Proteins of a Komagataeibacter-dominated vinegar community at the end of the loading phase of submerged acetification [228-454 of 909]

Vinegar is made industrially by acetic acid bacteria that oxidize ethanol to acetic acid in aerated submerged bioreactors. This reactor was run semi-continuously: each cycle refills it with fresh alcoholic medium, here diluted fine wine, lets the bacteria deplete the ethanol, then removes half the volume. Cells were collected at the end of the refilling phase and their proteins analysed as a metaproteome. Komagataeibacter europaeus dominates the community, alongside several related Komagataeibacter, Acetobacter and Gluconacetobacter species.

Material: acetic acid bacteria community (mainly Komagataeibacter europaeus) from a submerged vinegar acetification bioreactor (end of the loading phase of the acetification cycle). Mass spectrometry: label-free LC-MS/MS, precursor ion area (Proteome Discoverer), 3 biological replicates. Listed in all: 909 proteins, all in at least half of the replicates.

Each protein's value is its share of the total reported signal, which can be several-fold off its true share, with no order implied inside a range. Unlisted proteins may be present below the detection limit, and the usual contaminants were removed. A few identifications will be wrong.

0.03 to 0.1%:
S-adenosylmethionine synthetase (Aam_055_073) from Acidocella aminolytica
Flavohemoprotein (Abor_001_006) from Acetobacter orientalis
Biotin carboxyl carrier protein of acetyl-CoA carboxylase (accB1)
Biotin carboxylase (accC1)
Pyruvate dehydrogenase E1 component subunit alpha (acoA1)
Fatty acyl-CoA reductase (acr1)
Hydroxyacylglutathione hydrolase (AD940_07700) from Gluconobacter thailandicus
Restriction endonuclease subunit S (AD951_03775) from Acetobacter malorum
Adenine deaminase (ade)
Alcohol dehydrogenase (adhT1)
Adenylate kinase (adk)
NADH dehydrogenase (ahpF)
Alanine--tRNA ligase (alaS)
Alpha-acetolactate decarboxylase (aldC)
Dihydroorotase (allB)
Flavin monoamine oxidase (AOR01nite_20020) from Acetobacter orleanensis
Adenine phosphoribosyltransferase (apt1)
Arginine deiminase (arcA)
N-acetyl-gamma-glutamyl-phosphate reductase (argC)
Argininosuccinate lyase (argH)
Arginine--tRNA ligase (argS)
3-phosphoshikimate 1-carboxyvinyltransferase (aroA)
Multifunctional fusion protein (aroB)
Shikimate dehydrogenase (NADP(+)) (aroE)
Aspartate--tRNA(Asp/Asn) ligase (aspS) from Acetobacter oeni
Aspartate--tRNA(Asp/Asn) ligase (aspS) from Gluconobacter morbifer
Fructose-1,6-bisphosphatase (Asru_0323_06) from Acidisphaera rubrifaciens
ATP synthase epsilon chain (atpC)
Biuret hydrolase (atzE)
Beta-alanine--pyruvate aminotransferase (bauA)
Cyclic di-GMP-binding protein (bcsB)
Bacterioferritin (bfr1)
Bacterioferritin (bfr2)
Carbamoyl-phosphate synthase small chain (carA)
Carbamoyl-phosphate synthase large chain (carB) from Acidiphilium sp. 21-60-14
Succinyl-CoA:coenzyme A transferase (cat1)
M20_dimer domain-containing protein (CFR80_13350)
Metalloprotease TldD (CFR80_13365)
ATP-dependent Clp protease ATP-binding subunit ClpA (clpA)
ATP-dependent Clp protease proteolytic subunit (clpP)
ATP-dependent Clp protease proteolytic subunit (clpP2)
ATP-dependent Clp protease ATP-binding subunit ClpX (clpX)
Cocaine esterase (cocE)
Plasmid pRiA4b ORF-3 family protein (CT154_11035)
4-hydroxy-tetrahydrodipicolinate reductase (dapB)
Periplasmic serine endoprotease DegP-like (degP13)
Chaperone protein DnaJ (dnaJ)
Trehalose-6-phosphate synthase (DY926_09000)
Malonyl CoA-acyl carrier protein transacylase (fabD)
3-oxoacyl-[acyl-carrier-protein] synthase 3 (fabH)
Signal recognition particle protein (ffh)
S-formylglutathione hydrolase (fghA)
Ribosome-recycling factor (frr)
Cell division protein FtsZ (ftsZ)
Glycine cleavage system H protein (gcvH)
Glycine dehydrogenase (decarboxylating) (gcvP)
Diguanylate cyclase/phosphodiesterase (Geu3261_0003_002)
Zn-dependent microcin-processing peptidase U62/PmbA/TldD (Geu3261_0004_009)
ABC transporter (Geu3261_0004_019)
Transcriptional regulator (Geu3261_0004_075)
Agropine synthesis reductase (Geu3261_0013_010)
Heat shock protein Hsp33 (Geu3261_0014_004)
Ornithine carbamoyltransferase (Geu3261_0014_006)
Putative NAD(P)H nitroreductase (Geu3261_0014_045)
Alpha-oxoamine synthase/serine palmitoyltransferase (Geu3261_0018_004)
ABC transporter glycine/betaine permease (Geu3261_0018_022)
Carboxymethylenebutenolidase (Geu3261_0019_018)
Cytochrome oxidase/cytochrome o ubiquinol oxidase subunit I (Geu3261_0019_033)
M20_dimer domain-containing protein (Geu3261_0020_026)
Metal-dependent hydrolase (Geu3261_0021_042)
D-isomer specific 2-hydroxyacid dehydrogenase (Geu3261_0037_006)
ABC transporter (Geu3261_0041_028)
ATP-dependent protease ATP-binding subunit HslU (Geu3261_0043_003)
Oligopeptidase B (Geu3261_0043_055)
Phosphoenolpyruvate carboxylase (Geu3261_0043_062)
ABC transporter FeS assembly ATPase SufC (Geu3261_0043_066)
Oxidoreductase/short-chain dehydrogenase/reductase SDR (Geu3261_0052_010)
Nitrite/sulfite reductase (Geu3261_0052_039)
Sulfate adenylyltransferase subunit 2 (Geu3261_0052_042)
NADPH-dependent L-sorbose reductase/D-mannonate oxidoreductase (Geu3261_0052_066)
Cobaltochelatase cobS subunit (Geu3261_0052_106)
Trehalose 6-phosphate phosphatase (Geu3261_0053_015)
Xanthine dehydrogenase accessory factor XdhC/CoxI (Geu3261_0053_052)
Ring-hydroxylating dioxygenase ferredoxin subunit (Geu3261_0057_011)
Oxidoreductase/short-chain dehydrogenase/reductase SDR (Geu3261_0068_001)
S-(hydroxymethyl)glutathione dehydrogenase (Geu3261_0092_013)
Transketolase (Geu3261_0097_014)
Aminotransferase (Geu3261_0111_024)
Aminopeptidase (Geu3261_0127_019)
Fumarate hydratase class I (Geu3261_0137_011)
Serine--pyruvate aminotransferase (Geu3261_0156_011)
DNA helicase (Geu3261_0156_019)
Pyruvate, phosphate dikinase (Geu3261_0157_014)
Thioredoxin (Geu3261_0160_015)
Molybdenum cofactor biosynthesis protein B (Geu3261_0169_029)
D-isomer specific 2-hydroxyacid dehydrogenase (Geu3261_0175_005)
Inositol-1-monophosphatase (Geu3261_0188_010)
Lipopolysaccharide biogenesis periplasmic protein (Geu3261_0216_002)
Oxidoreductase/short-chain dehydrogenase/reductase SDR (Geu3261_0218_006)
Phosphoserine aminotransferase (Geu3261_0263_003)
Two component transcriptional regulator sigma54 specific Fis/NtrC/NtrX (Geu3261_0263_009)
Gamma-glutamyltranspeptidase (ggt1)
Glucokinase (glk)
Bifunctional uridylyltransferase/uridylyl-removing enzyme (glnD)
Glutamate synthase (gltD2)
Transcriptional regulator HU subunit alpha (GLUCOINTEAF2_0200044)
Oxidoreductase (GLUCOINTEAF2_0200589)
Capsular biosynthesis protein (GLUCOINTEAF2_0201345)
ADP-ribose pyrophosphatase (GLUCOINTEAF2_0201455)
Formate dehydrogenase alpha subunit (GLUCOINTEAF2_0202971)
Guanylate kinase (gmk)
Cyclic di-GMP phosphodiesterase Gmr (gmr1)
Xanthine phosphoribosyltransferase (gpt)
Transcription elongation factor GreA (greA)
10 kDa chaperonin (groS) from Acetobacter pomorum
Protein GrpE (grpE)
Glutathione synthetase (gshB)
GMP synthase [glutamine-hydrolyzing] (guaA)
Pyruvate decarboxylase (Gxy13693_001_031)
Periplasmic serine endoprotease DegP-like (Gxy13693_022_120)
DNA gyrase subunit B (gyrB1)
Uncharacterized protein (H845_2521)
Uroporphyrinogen decarboxylase (hemE)
Oxygen-dependent coproporphyrinogen-III oxidase (hemF)
1-(5-phosphoribosyl)-5-[(5-phosphoribosylamino)methylideneamino] imidazole-4-carboxamide isomerase (hisA)
Flavohemoprotein (hmp1)
Ketol-acid reductoisomerase (NADP(+)) (ilvC) from Neokomagataea tanensis
Geranylgeranyl pyrophosphate synthase (ispA)
4-hydroxy-3-methylbut-2-enyl diphosphate reductase (ispH)
Putative FAD-linked oxidoreductase (KOEU_03460)
Oxidoreductase (KOEU_06800)
2-oxoglutaramate amidase (KOEU_10060)
Glyoxalase/bleomycin resistance protein/dioxygenase superfamily protein (KOEU_11690)
NYN domain protein (KOEU_12990)
Ferredoxin--NADP reductase (KOEU_15900)
Polymer-forming cytoskeletal (KOEU_15950)
Lipoprotein (KOEU_19230)
Universal stress protein family protein (KOEU_29250)
Elongation factor 4 (lepA)
2-isopropylmalate synthase (leuA)
3-isopropylmalate dehydratase small subunit (leuD)
Leucine--tRNA ligase (leuS)
Lon protease (lon)
Levodione reductase (lvr)
Aspartokinase (lysC)
Lysine--tRNA ligase (lysS)
Fructokinase (mak)
Methionine aminopeptidase (map)
Glucans biosynthesis protein D (mdoD)
Methionine synthase (metH)
Homoserine O-acetyltransferase (metX)
Transcription-repair-coupling factor (mfd)
Septum site-determining protein MinD (minD2)
Probable malate:quinone oxidoreductase (mqo)
NAD(P)H dehydrogenase (quinone) (MSKU9_0478)
Oxidoreductase (MSKU9_1853)
NADH:flavin oxidoreductase (MSKU9_2546)
Acireductone dioxygenase (mtnD)
S-methyl-5'-thioadenosine phosphorylase (mtnP)
Nitrite reductase (nasD)
NADH dehydrogenase (ndh1)
N-ethylmaleimide reductase (nemA1)
FMN reductase (NADPH) (nfrA1)
Chromosome partitioning protein ParA (NJLHNGOC_15020) from Novacetimonas cocois
CTP pyrophosphohydrolase (nudG2)
Alpha,alpha-trehalose-phosphate synthase (otsA1)
Acetyltransferase component of pyruvate dehydrogenase complex (pdhC)
Oligoendopeptidase F, plasmid (pepF1)
6-phosphogluconolactonase (pgl2)
Phenylalanine--tRNA ligase beta subunit (pheT)
Phosphoribosyl 1,2-cyclic phosphodiesterase (phnP)
DNA polymerase I (polA)
Pyrroloquinoline-quinone synthase (pqqC)
Gamma-glutamyl phosphate reductase (proA)
Ribose-phosphate pyrophosphokinase (prs)
Phosphoribosylaminoimidazole-succinocarboxamide synthase (purC)
Phosphoribosylamine--glycine ligase (purD)
Amidophosphoribosyltransferase (purF)
Phosphoribosylformylglycinamidine synthase subunit PurQ (purQ)
Phosphoribosylformylglycinamidine synthase subunit PurS (purS)
Formyltetrahydrofolate deformylase (purU2)
Dihydroorotate dehydrogenase (quinone) (pyrD)
Orotate phosphoribosyltransferase (pyrE)
CTP synthase (pyrG)
Flavin-dependent L-tryptophan oxidase RebO (rebO2)
Protein RecA (recA)
Thiosulfate sulfurtransferase (rhdA)
ATP-dependent RNA helicase RhlE (rhlE2)
Transcription termination factor Rho (rho)
6,7-dimethyl-8-ribityllumazine synthase (ribH)
Ribosomal protein S12 methylthiotransferase RimO (rimO2)
Ribosome maturation factor RimP (rimP)
Ribose-5-phosphate isomerase A (rpiA)
50S ribosomal protein L4 (rplD)
50S ribosomal protein L5 (rplE)
50S ribosomal protein L9 (rplI)
50S ribosomal protein L14 (rplN) from Acidomonas methanolica
50S ribosomal protein L16 (rplP) from Acidomonas methanolica
50S ribosomal protein L22 (rplV)
50S ribosomal protein L23 (rplW)
50S ribosomal protein L27 (rpmA)
DNA-directed RNA polymerase subunit alpha (rpoA) from Acidocella sp. MX-AZ02
DNA-directed RNA polymerase subunit beta (rpoB) from Gluconacetobacter diazotrophicus
RNA polymerase sigma factor RpoD (rpoD)
30S ribosomal protein S2 (rpsB)
30S ribosomal protein S10 (rpsJ) from Acidisphaera rubrifaciens
30S ribosomal protein S11 (rpsK)
30S ribosomal protein S13 (rpsM)
30S ribosomal protein S17 (rpsQ)
Serine--tRNA ligase (serS)
Squalene--hopene cyclase (shc2)
Polyamine aminopropyltransferase (speE)
3-mercaptopyruvate sulfurtransferase (sseA)
Putative dihydroflavonol-4-reductase (SXCC_01341) from Gluconacetobacter sp. SXCC-1
Uncharacterized protein (SXCC_02820) from Gluconacetobacter sp. SXCC-1
Threonine--tRNA ligase (thrS)
Triosephosphate isomerase (tpiA2)
Indole-3-glycerol phosphate synthase (trpC)
Anthranilate synthase component 1 (trpE)
Elongation factor Ts (tsf) from Gluconobacter potus
Ubiquinone/menaquinone biosynthesis C-methyltransferase UbiE (ubiE)
Virginiamycin B lyase (vgb)
Ribosome-binding ATPase YchF (ychF)
Putative oxidoreductase YdbC (ydbC)
tRNA-modifying protein YgfZ (ygfZ)
Sugar phosphatase YidA (yidA3)
Glucose-6-phosphate 1-dehydrogenase (zwf4)